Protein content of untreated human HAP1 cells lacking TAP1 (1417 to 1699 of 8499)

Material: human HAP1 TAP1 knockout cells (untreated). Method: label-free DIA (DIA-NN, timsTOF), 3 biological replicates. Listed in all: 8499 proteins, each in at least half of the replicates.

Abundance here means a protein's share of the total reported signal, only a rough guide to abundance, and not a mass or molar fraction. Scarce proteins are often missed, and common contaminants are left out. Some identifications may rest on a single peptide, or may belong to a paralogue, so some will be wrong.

  PBDC1 — 140 ppm
  MSH2 — 140 ppm
  ENSA — 140 ppm
  COPS3 — 140 ppm
  NDUFA4 — 140 ppm
  PHF6 — 140 ppm
  PDS5A — 140 ppm
  GPD2 — 140 ppm
  PQBP1 — 140 ppm
  ATAD3A — 140 ppm
  ATP6V1E1 — 140 ppm
  UNC119B — 140 ppm
  NAE1 — 140 ppm
  GGA1 — 140 ppm
  NLN — 140 ppm
  CNIH4 — 140 ppm
  TRMT10C — 140 ppm
  CDC123 — 140 ppm
  PSMG1 — 140 ppm
  RHEB — 140 ppm
  CENPF — 140 ppm
  RAD50 — 140 ppm
  EMC6 — 140 ppm
  NUP37 — 140 ppm
  CCDC124 — 140 ppm
  CCDC86 — 140 ppm
  NDUFS2 — 140 ppm
  SRPK1 — 140 ppm
  GSPT2 — 140 ppm
  DIS3 — 140 ppm
  RBM25 — 140 ppm
  PDXK — 140 ppm
  NUP85 — 140 ppm
  GSS — 140 ppm
  DOCK1 — 140 ppm
  CIAO1 — 140 ppm
  SON — 140 ppm
  RECQL — 140 ppm
  EPB41 — 140 ppm
  NLE1 — 140 ppm
  RANBP3 — 140 ppm
  ISOC1 — 140 ppm
  CHORDC1 — 140 ppm
  DDX50 — 140 ppm
  FAF1 — 140 ppm
  RBM10 — 140 ppm
  SLC4A1AP — 140 ppm
  PLPBP — 140 ppm
  NAA25 — 140 ppm
  NAA50 — 140 ppm
  NIP7 — 140 ppm
  PYGB — 140 ppm
  CRABP1 — 140 ppm
  ACADM — 140 ppm
  PIR — 140 ppm
  PFN2 — 140 ppm
  BMS1 — 140 ppm
  RRM2 — 140 ppm
  CYFIP1 — 140 ppm
  FKBP10 — 140 ppm
  PRMT3 — 140 ppm
  CAB39L — 140 ppm
  HSPA14 — 140 ppm
  PDHX — 140 ppm
  ARL3 — 140 ppm
  TOMM70 — 140 ppm
  EMC8 — 140 ppm
  QTRT1 — 140 ppm
  UTP4 — 140 ppm
  ANKRD17 — 140 ppm
  HAX1 — 140 ppm
  DBI — 140 ppm
  PGM3 — 140 ppm
  TUBG1 — 140 ppm
  AKAP17A — 140 ppm
  COPS6 — 140 ppm
  SRPRA — 140 ppm
  ELOB — 140 ppm
  YARS2 — 140 ppm
  POLDIP3 — 140 ppm
  OGT — 140 ppm
  FKBP9 — 140 ppm
  RPA2 — 140 ppm
  ZC3H15 — 140 ppm
  GNAI3 — 140 ppm
  NKRF — 140 ppm
  INTS11 — 140 ppm
  SCRN1 — 140 ppm
  ALDH5A1 — 140 ppm
  GGCT — 130 ppm
  ECPAS — 130 ppm
  EI24 — 130 ppm
  DICER1 — 130 ppm
  CNBP — 130 ppm
  CPT2 — 130 ppm
  TARS2 — 130 ppm
  FTO — 130 ppm
  DSP — 130 ppm
  ZNF706 — 130 ppm
  RAB3GAP2 — 130 ppm
  ARMC1 — 130 ppm
  ZNF207 — 130 ppm
  RACGAP1 — 130 ppm
  UQCRC2 — 130 ppm
  JUP — 130 ppm
  BAZ1B — 130 ppm
  FLOT1 — 130 ppm
  SEPHS1 — 130 ppm
  TRIM25 — 130 ppm
  NCLN — 130 ppm
  ANO6 — 130 ppm
  RMDN3 — 130 ppm
  PPP3CA — 130 ppm
  QKI — 130 ppm
  MAD2L1 — 130 ppm
  UBXN7 — 130 ppm
  ARL8B — 130 ppm
  DDX24 — 130 ppm
  XPNPEP3 — 130 ppm
  WDHD1 — 130 ppm
  DDX54 — 130 ppm
  IMP3 — 130 ppm
  CHLSN — 130 ppm
  NMT1 — 130 ppm
  IVNS1ABP — 130 ppm
  TIMM44 — 130 ppm
  POLR2H — 130 ppm
  PGRMC2 — 130 ppm
  CDK11B — 130 ppm
  PREB — 130 ppm
  ESYT1 — 130 ppm
  TP53 — 130 ppm
  UBXN4 — 130 ppm
  PLAA — 130 ppm
  BRD4 — 130 ppm
  MTPN — 130 ppm
  SLC35B2 — 130 ppm
  GORASP2 — 130 ppm
  MEPCE — 130 ppm
  PLIN3 — 130 ppm
  CTNNA1 — 130 ppm
  PPP2R5D — 130 ppm
  SCAMP2 — 130 ppm
  CUSTOS — 130 ppm
  RRBP1 — 130 ppm
  PITHD1 — 130 ppm
  RBM26 — 130 ppm
  MED23 — 130 ppm
  ZBTB43 — 130 ppm, seen in 2 of 3
  THOC3 — 130 ppm
  PYCR2 — 130 ppm
  MANF — 130 ppm
  HIBCH — 130 ppm
  CBX1 — 130 ppm
  XPO7 — 130 ppm
  CMBL — 130 ppm
  PWP2 — 130 ppm
  NIPSNAP2 — 130 ppm
  DNAAF5 — 130 ppm
  FOXK1 — 130 ppm
  FERMT2 — 130 ppm
  UQCRH — 130 ppm
  AAGAB — 130 ppm
  STAT1 — 130 ppm
  SRRM1 — 130 ppm
  ANXA11 — 130 ppm
  EMC1 — 130 ppm
  POP1 — 130 ppm
  HEXA — 130 ppm
  UQCR10 — 130 ppm
  PHKA1 — 130 ppm
  WDR3 — 130 ppm
  CLPTM1 — 130 ppm
  HDGFL2 — 130 ppm
  POLR2A — 130 ppm
  RAB3A — 130 ppm
  RRAGA — 130 ppm
  LIG1 — 130 ppm
  EPS8 — 130 ppm
  SCP2 — 130 ppm
  ERLIN2 — 130 ppm
  NADK2 — 130 ppm
  PLOD3 — 130 ppm
  EXOSC6 — 130 ppm
  AP3M1 — 130 ppm
  NDUFS7 — 130 ppm
  RIC8A — 130 ppm
  ABCD3 — 130 ppm
  JMJD6 — 130 ppm
  HSDL2 — 130 ppm
  SART1 — 130 ppm
  OSBPL9 — 130 ppm
  KIF1A — 130 ppm
  ZFR — 130 ppm
  RPS27L — 130 ppm
  CUL1 — 130 ppm
  ATRX — 130 ppm
  ATP6V0C — 130 ppm
  KDM1A — 130 ppm
  MAP4K4 — 120 ppm
  USP10 — 120 ppm
  MRE11 — 120 ppm
  ZC3HAV1 — 120 ppm
  NIFK — 120 ppm
  SRPRB — 120 ppm
  PPP1R12A — 120 ppm
  NIF3L1 — 120 ppm
  ATP6V1G1 — 120 ppm
  ASF1B — 120 ppm
  NDUFB10 — 120 ppm
  IWS1 — 120 ppm
  PAPSS1 — 120 ppm
  TOMM20 — 120 ppm
  RRP15 — 120 ppm
  TMEM97 — 120 ppm
  SMNDC1 — 120 ppm
  EMC2 — 120 ppm
  SLC25A12 — 120 ppm
  ATP5MK — 120 ppm
  DNM3 — 120 ppm
  GAPVD1 — 120 ppm
  CEP97 — 120 ppm
  RFT1 — 120 ppm
  COLGALT1 — 120 ppm
  EPB41L3 — 120 ppm
  PRRC2C — 120 ppm
  SH3BGRL3 — 120 ppm
  AGPS — 120 ppm
  CYB5B — 120 ppm
  TXNDC9 — 120 ppm
  PRKRA — 120 ppm
  C11orf54 — 120 ppm
  UQCRC1 — 120 ppm
  NCBP1 — 120 ppm
  MRPS24 — 120 ppm
  POFUT1 — 120 ppm
  CNP — 120 ppm
  OGA — 120 ppm
  TP53BP1 — 120 ppm
  PFDN4 — 120 ppm
  TRIP12 — 120 ppm
  RPP25L — 120 ppm
  SCO1 — 120 ppm
  MRPS28 — 120 ppm
  SDAD1 — 120 ppm
  MARK2 — 120 ppm
  RHOT2 — 120 ppm
  EMC3 — 120 ppm
  SNX17 — 120 ppm
  NSA2 — 120 ppm
  KRT18 — 120 ppm
  RDH11 — 120 ppm
  NOP14 — 120 ppm
  TM9SF2 — 120 ppm
  UGGT1 — 120 ppm
  TCAF1 — 120 ppm
  UBL7 — 120 ppm
  SEC22B — 120 ppm
  UBE2A — 120 ppm
  STUB1 — 120 ppm
  GPD1L — 120 ppm
  ACOT9 — 120 ppm
  TBRG4 — 120 ppm
  CHAF1A — 120 ppm
  SPAG5 — 120 ppm
  MESD — 120 ppm
  AP2A2 — 120 ppm
  MYO1B — 120 ppm
  ADK — 120 ppm
  PTRH2 — 120 ppm
  SPART — 120 ppm
  RAB13 — 120 ppm
  RFC3 — 120 ppm
  NUDT11 — 120 ppm
  EXOSC8 — 120 ppm
  PDCD6 — 120 ppm
  PACSIN2 — 120 ppm
  NOMO1 — 120 ppm
  SRSF10 — 120 ppm
  MRPL45 — 120 ppm
  DDX41 — 120 ppm
  PALS2 — 120 ppm
  IPO11 — 120 ppm